## Effect of treadmill running on muscle mitochondrial lipids in Nampt knockout mice (positive ion mode)

Adult mice lacking the NAD+ salvage enzyme NAMPT in skeletal muscle were compared after a treadmill running bout and at rest. The deletion was induced with tamoxifen through a muscle-specific inducible Cre. The study found that the resulting loss of about 85% of muscle NAD+ left muscle function and exercise tolerance intact, contrary to the common view that NAD depletion is harmful. Mitochondria were isolated from muscle, and their lipids were profiled by reversed-phase LC-MS in positive ion mode.

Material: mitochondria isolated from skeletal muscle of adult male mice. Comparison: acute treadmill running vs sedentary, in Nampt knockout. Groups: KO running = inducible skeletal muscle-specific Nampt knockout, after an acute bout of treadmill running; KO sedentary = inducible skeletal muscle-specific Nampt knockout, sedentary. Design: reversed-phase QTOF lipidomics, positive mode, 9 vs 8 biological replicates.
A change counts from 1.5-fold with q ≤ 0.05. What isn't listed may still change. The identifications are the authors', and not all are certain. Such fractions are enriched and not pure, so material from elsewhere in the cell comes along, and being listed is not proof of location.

Of 673 compounds compared, none was higher and 1 lower in “KO running” than in “KO sedentary”.

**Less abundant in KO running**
molecule	factor	replicates_agreeing
PG 16:0_18:1	1.6×	9/9

Phosphatidylglycerol 16:0_18:1 is lower after running. Phosphatidylglycerol is made in mitochondria and serves as the precursor of cardiolipin. The study does not say exactly how long after exercise the muscle was collected.